LOC551913 – Protein CREG1, Apis mellifera [A0A7M7MSF1]

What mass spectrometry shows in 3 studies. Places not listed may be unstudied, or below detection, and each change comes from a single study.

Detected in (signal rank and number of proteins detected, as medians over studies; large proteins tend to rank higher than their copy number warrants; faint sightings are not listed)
- venom — no. 65 of 450 (1 study)
- sperm — no. 730 of 3400 (1 study)
- whole body — no. 790 of 1700 (1 study)